# Equus caballus SERPINE2 (Serpin family E member 2) [A0A9L0RT01]

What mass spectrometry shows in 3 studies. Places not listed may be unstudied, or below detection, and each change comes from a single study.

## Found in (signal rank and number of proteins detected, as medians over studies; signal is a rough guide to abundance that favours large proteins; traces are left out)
* articular cartilage	rank 200 of 3000 (1 study)
* myofibroblasts	rank 320 of 3200 (1 study)
* deep digital flexor tendon	rank 840 of 3900 (1 study)
* superficial digital flexor tendon	rank 1200 of 4600 (1 study)
* common digital extensor tendon	rank 1600 of 3800 (1 study)

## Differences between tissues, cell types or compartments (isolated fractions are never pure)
* Equus caballus; deep digital flexor tendon vs common digital extensor tendon: 2.4-fold higher (n=19)